== Drosophila melanogaster Large ribosomal subunit protein uL22m (mRpL22) ==

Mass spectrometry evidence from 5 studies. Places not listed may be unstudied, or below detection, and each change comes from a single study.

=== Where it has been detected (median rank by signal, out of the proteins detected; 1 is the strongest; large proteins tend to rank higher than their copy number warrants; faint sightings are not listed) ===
- larva: #1500 of 5000 (1 study)
- prepupa: #2900 of 6900 (1 study)
- testis: #3600 of 5700 (1 study)

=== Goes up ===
- whole third instar Drosophila melanogaster larvae; heterozygous atg2 mutation vs mtDNA mutator alone: 1.6-fold (n=4)

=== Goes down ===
- dissected guts of adult male Drosophila melanogaster; P. entomophila infection (16 h) vs uninfected: 1.5-fold (n=5)

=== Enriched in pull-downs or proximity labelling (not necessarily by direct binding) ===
- oligo-dT polyA+ RNA pull-downs from Drosophila S2 cells; UV crosslinked vs non-crosslinked: 14-fold (n=3)